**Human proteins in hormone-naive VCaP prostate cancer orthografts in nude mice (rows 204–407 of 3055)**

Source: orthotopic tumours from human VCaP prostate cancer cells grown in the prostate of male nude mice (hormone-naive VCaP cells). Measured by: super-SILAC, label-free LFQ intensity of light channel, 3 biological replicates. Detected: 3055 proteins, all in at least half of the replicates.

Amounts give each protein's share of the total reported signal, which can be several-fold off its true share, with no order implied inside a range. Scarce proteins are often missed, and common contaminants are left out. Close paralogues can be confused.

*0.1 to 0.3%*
* ESD (S-formylglutathione hydrolase)
* FARSA (Phenylalanine--tRNA ligase alpha subunit)
* HSD17B12 (Very-long-chain 3-oxoacyl-CoA reductase)

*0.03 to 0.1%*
* ABCC4 (ATP-binding cassette sub-family C member 4)
* ABHD11 (sn-1-specific diacylglycerol lipase ABHD11)
* ACAD9 (Complex I assembly factor ACAD9, mitochondrial)
* ACOT13 (Acyl-coenzyme A thioesterase 13)
* ACSL1 (Long-chain-fatty-acid--CoA ligase 1)
* ACSL3 (Fatty acid CoA ligase Acsl3)
* ACY1 (Aminoacylase-1)
* ADH5 (Alcohol dehydrogenase class-3)
* AGK (Acylglycerol kinase, mitochondrial)
* AHSA1 (Activator of 90 kDa heat shock protein ATPase homolog 1)
* AIFM1 (Apoptosis-inducing factor 1, mitochondrial)
* AIMP1 (Aminoacyl tRNA synthase complex-interacting multifunctional protein 1)
* AK4 (Adenylate kinase 4, mitochondrial)
* ALDOC (Fructose-bisphosphate aldolase C)
* ANXA7 (Annexin A7)
* APEX1 (DNA repair nuclease/redox regulator APEX1)
* APRT (Adenine phosphoribosyltransferase)
* ATP2A2 (Sarcoplasmic/endoplasmic reticulum calcium ATPase 2)
* BLMH (Bleomycin hydrolase)
* BLVRA (Biliverdin reductase A)
* BRIX1 (Ribosome biogenesis protein BRX1 homolog)
* C1QBP (Complement component 1 Q subcomponent-binding protein, mitochondrial)
* CAD (Multifunctional protein CAD)
* CAND1 (Cullin-associated NEDD8-dissociated protein 1)
* CAPN2 (Calpain-2 catalytic subunit)
* CAT (Catalase)
* CBR1 (Carbonyl reductase [NADPH] 1)
* CBS (Cystathionine beta-synthase)
* CCAR1 (Cell division cycle and apoptosis regulator protein 1)
* CCT4 (T-complex protein 1 subunit delta)
* CD2AP (CD2-associated protein)
* CEBPZ (CCAAT/enhancer-binding protein zeta)
* CKAP4 (Cytoskeleton-associated protein 4)
* CKMT1A (Creatine kinase U-type, mitochondrial)
* CLGN (Calmegin)
* CMBL (Carboxymethylenebutenolidase homolog)
* COMT (Catechol O-methyltransferase)
* COPA (Coatomer subunit alpha)
* CORO1B (Coronin-1B)
* CPNE1 (Copine-1)
* CTNND1 (Catenin delta-1)
* CTPS2 (CTP synthase 2)
* CXADR (Coxsackievirus and adenovirus receptor)
* CYB5A (Cytochrome b5)
* CYC1 (Cytochrome c1, heme protein, mitochondrial)
* CYCS (Cytochrome c)
* DDT/DDTL (D-dopachrome decarboxylase)
* DDX1 (ATP-dependent RNA helicase DDX1)
* DECR1 (2,4-dienoyl-CoA reductase [(3E)-enoyl-CoA-producing], mitochondrial)
* DLD (Dihydrolipoyl dehydrogenase, mitochondrial)
* DLST (Dihydrolipoyllysine-residue succinyltransferase component of 2-oxoglutarate dehydrogenase complex, mitochondrial)
* DPP3 (Dipeptidyl peptidase 3)
* DSP (Desmoplakin)
* ECHS1 (Enoyl-CoA hydratase, mitochondrial)
* ECI2 (Enoyl-CoA delta isomerase 2)
* EEF2 (Elongation factor 2)
* EIF2A (Eukaryotic translation initiation factor 2A)
* EIF2AK2 (Interferon-induced, double-stranded RNA-activated protein kinase)
* EPHX2 (Bifunctional epoxide hydrolase 2)
* ERGIC1 (Endoplasmic reticulum-Golgi intermediate compartment protein 1)
* ESYT1 (Extended synaptotagmin-1)
* ETFDH (Electron transfer flavoprotein-ubiquinone oxidoreductase, mitochondrial)
* EZR (Ezrin)
* FAS (Tumor necrosis factor receptor superfamily member 6)
* FDPS (Farnesyl pyrophosphate synthase)
* FECH (Ferrochelatase, mitochondrial)
* FH (Fumarate hydratase, mitochondrial)
* FTL (Ferritin light chain)
* GALNT7 (N-acetylgalactosaminyltransferase 7)
* GBE1 (1,4-alpha-glucan-branching enzyme)
* GDI2 (Rab GDP dissociation inhibitor beta)
* GEMIN5 (Gem-associated protein 5)
* GGH (Gamma-glutamyl hydrolase)
* GNL3 (Guanine nucleotide-binding protein-like 3)
* GPX4 (Phospholipid hydroperoxide glutathione peroxidase GPX4)
* GSR (Glutathione reductase, mitochondrial)
* GSTK1 (Glutathione S-transferase kappa 1)
* GSTM3 (Glutathione S-transferase Mu 3)
* GUSB (Beta-glucuronidase)
* HACD3 (Very-long-chain (3R)-3-hydroxyacyl-CoA dehydratase 3)
* HDHD5 (Haloacid dehalogenase-like hydrolase domain-containing 5)
* HINT1 (Adenosine 5'-monophosphoramidase HINT1)
* HMGB2 (High mobility group protein B2)
* HNRNPUL2 (Heterogeneous nuclear ribonucleoprotein U-like protein 2)
* HP1BP3 (Heterochromatin protein 1-binding protein 3)
* HSD17B10 (3-hydroxyacyl-CoA dehydrogenase type-2)
* HSD17B4 (Peroxisomal multifunctional enzyme type 2)
* HSPA5 (Endoplasmic reticulum chaperone BiP)
* HSPH1 (Heat shock protein 105 kDa)
* IMPDH2 (Inosine-5'-monophosphate dehydrogenase 2)
* ITPR3 (Inositol 1,4,5-trisphosphate-gated calcium channel ITPR3)
* KARS1 (Lysine--tRNA ligase)
* KHSRP (Far upstream element-binding protein 2)
* KPNB1 (Importin subunit beta-1)
* KTN1 (Kinectin)
* LAMP2 (Lysosome-associated membrane glycoprotein 2)
* LANCL1 (Glutathione S-transferase LANCL1)
* LAP3 (Cytosol aminopeptidase)
* LETM1 (Mitochondrial proton/calcium exchanger protein)
* LGALS3BP (Galectin-3-binding protein)
* LIG3 (DNA ligase 3)
* LMAN2 (Vesicular integral-membrane protein VIP36)
* LMNB2 (Lamin-B2)
* LONP1 (Lon protease homolog, mitochondrial)
* LRBA (Lipopolysaccharide-responsive and beige-like anchor protein)
* LYPLA1 (Acyl-protein thioesterase 1)
* MACROH2A1 (Core histone macro-H2A.1)
* MCM7 (DNA replication licensing factor MCM7)
* MDC1 (Mediator of DNA damage checkpoint protein 1)
* MDH1 (Malate dehydrogenase, cytoplasmic)
* MIA3 (Transport and Golgi organization protein 1 homolog)
* MTDH (Protein LYRIC)
* NANS (N-acetylneuraminate-9-phosphate synthase)
* NAPRT (Nicotinate phosphoribosyltransferase)
* NAXE (NAD(P)H-hydrate epimerase)
* NDUFA10 (NADH dehydrogenase [ubiquinone] 1 alpha subcomplex subunit 10, mitochondrial)
* NDUFA9 (NADH dehydrogenase [ubiquinone] 1 alpha subcomplex subunit 9, mitochondrial)
* NDUFB10 (NADH dehydrogenase [ubiquinone] 1 beta subcomplex subunit 10)
* NDUFB9 (NADH dehydrogenase [ubiquinone] 1 beta subcomplex subunit 9)
* NDUFS1 (NADH-ubiquinone oxidoreductase 75 kDa subunit, mitochondrial)
* NDUFS3 (NADH dehydrogenase [ubiquinone] iron-sulfur protein 3, mitochondrial)
* NDUFS5 (NADH dehydrogenase [ubiquinone] iron-sulfur protein 5)
* NDUFV1 (NADH dehydrogenase [ubiquinone] flavoprotein 1, mitochondrial)
* NHLRC2 (NHL repeat-containing protein 2)
* NHP2 (H/ACA ribonucleoprotein complex subunit 2)
* NIT2 (Omega-amidase NIT2)
* NT5DC1 (5'-nucleotidase domain-containing protein 1)
* NUCB2 (Nucleobindin-2)
* NUP133 (Nuclear pore complex protein Nup133)
* NUP205 (Nuclear pore complex protein Nup205)
* NUP214 (Nuclear pore complex protein Nup214)
* NUP98 (Nuclear pore complex protein Nup98-Nup96)
* OGDH (2-oxoglutarate dehydrogenase complex component E1)
* PAFAH1B3 (Platelet-activating factor acetylhydrolase IB subunit alpha1)
* PC (Pyruvate carboxylase, mitochondrial)
* PCCB (Propionyl-CoA carboxylase beta chain, mitochondrial)
* PDCD11 (Protein RRP5 homolog)
* PDIA5 (Protein disulfide-isomerase A5)
* PDXK (Pyridoxal kinase)
* PFDN1 (Prefoldin subunit 1)
* PFN1 (Profilin-1)
* PHGDH (D-3-phosphoglycerate dehydrogenase)
* PKM (Pyruvate kinase PKM)
* PNPT1 (Polyribonucleotide nucleotidyltransferase 1, mitochondrial)
* PPA1 (Inorganic pyrophosphatase)
* PPAT (Amidophosphoribosyltransferase)
* PRCP (Lysosomal Pro-X carboxypeptidase)
* PSAT1 (Phosphoserine aminotransferase)
* PUS7 (Pseudouridylate synthase 7 homolog)
* RAD50 (DNA repair protein RAD50)
* RANBP2 (E3 SUMO-protein ligase RanBP2)
* RANGAP1 (Ran GTPase-activating protein 1)
* RCC1 (Regulator of chromosome condensation)
* RECQL (ATP-dependent DNA helicase Q1)
* RO60 (RNA-binding protein RO60)
* RPA1 (Replication protein A 70 kDa DNA-binding subunit)
* RPL3 (Large ribosomal subunit protein uL3)
* RPLP0 (Large ribosomal subunit protein uL10)
* RRP1 (Ribosomal RNA processing protein 1 homolog A)
* RRP12 (RRP12-like protein)
* RRP1B (Ribosomal RNA processing protein 1 homolog B)
* SAE1 (SUMO-activating enzyme subunit 1)
* SAMHD1 (Deoxynucleoside triphosphate triphosphohydrolase SAMHD1)
* SCYL1 (N-terminal kinase-like protein)
* SEC23B (Protein transport protein Sec23B)
* SFXN1 (Sideroflexin-1)
* SKIC3 (Superkiller complex protein 3)
* SLC25A13 (Electrogenic aspartate/glutamate antiporter SLC25A13, mitochondrial)
* SLC25A3 (Solute carrier family 25 member 3)
* SLC25A4 (ADP/ATP translocase 1)
* SLC25A6 (ADP/ATP translocase 3)
* SLIRP (SRA stem-loop-interacting RNA-binding protein, mitochondrial)
* SMCHD1 (Structural maintenance of chromosomes flexible hinge domain-containing protein 1)
* SNRPA (U1 small nuclear ribonucleoprotein A)
* SNX1 (Sorting nexin-1)
* SPR (Sepiapterin reductase)
* SPTBN2 (Spectrin beta chain, non-erythrocytic 2)
* SRRM2 (Serine/arginine repetitive matrix protein 2)
* ST13/ST13P5 (Hsc70-interacting protein)
* STOML2 (Stomatin-like protein 2, mitochondrial)
* SUCLG2 (Succinate--CoA ligase [GDP-forming] subunit beta, mitochondrial)
* TBCD (Tubulin-specific chaperone D)
* TBCE (Tubulin-specific chaperone E)
* TFAM (Transcription factor A, mitochondrial)
* TGM2 (Protein-glutamine gamma-glutamyltransferase 2)
* THEM6 (Protein THEM6)
* THRAP3 (Thyroid hormone receptor-associated protein 3)
* TMED10 (Transmembrane emp24 domain-containing protein 10)
* TMEM109 (Voltage-gated monoatomic cation channel TMEM109)
* TOP1 (DNA topoisomerase 1)
* TPR (Nucleoprotein TPR)
* TUBA1C (Tubulin alpha-1C chain)
* TUFM (Elongation factor Tu, mitochondrial)
* UBA1 (Ubiquitin-like modifier-activating enzyme 1)
* UFL1 (E3 UFM1-protein ligase 1)
* UGGT1 (UDP-glucose:glycoprotein glucosyltransferase 1)
* UPF1 (Regulator of nonsense transcripts 1)
* UQCRFS1/UQCRFS1P1 (Cytochrome b-c1 complex subunit Rieske, mitochondrial)
* USO1 (General vesicular transport factor p115)
* VDAC2 (Non-selective voltage-gated ion channel VDAC2)
* ZC3HAV1 (Zinc finger CCCH-type antiviral protein 1)